# Ala-Ile-Lys

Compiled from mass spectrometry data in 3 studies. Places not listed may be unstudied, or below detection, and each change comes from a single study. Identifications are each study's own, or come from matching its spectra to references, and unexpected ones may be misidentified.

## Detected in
* jejunum lumen (Homo sapiens)	1 study
* cecal contents (Mus musculus)	1 study
* cecal contents (Mus musculus with Eggerthella lenta)	1 study
* large intestine contents (Mus musculus)	1 study
* large intestine contents (Mus musculus with Eggerthella lenta)	1 study
* small intestine contents (Mus musculus)	1 study
* small intestine contents (Mus musculus with Eggerthella lenta)	1 study
* small intestine lumen (microbial community with Homo sapiens)	1 study
* stool (microbial community with Homo sapiens)	1 study